# CHMP3, Uncharacterized protein, Gallus gallus

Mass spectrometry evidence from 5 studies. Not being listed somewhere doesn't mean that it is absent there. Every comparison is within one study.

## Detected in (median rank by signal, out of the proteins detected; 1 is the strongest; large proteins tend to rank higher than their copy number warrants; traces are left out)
- brain [#1800 of 6300 (1 study)]
- chondrogenic micromass culture [#2300 of 5900 (1 study)]
- DT40 cells [#2600 of 6100 (1 study)]
- midbrain [#2600 of 5800 (1 study)]
- liver [#2600 of 5300 (1 study)]

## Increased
- chondrogenic micromass cultures from chicken embryonic limb bud chondroprogenitor cells | day 15 vs day 1 of chondrogenic culture | 1.6× (n=3)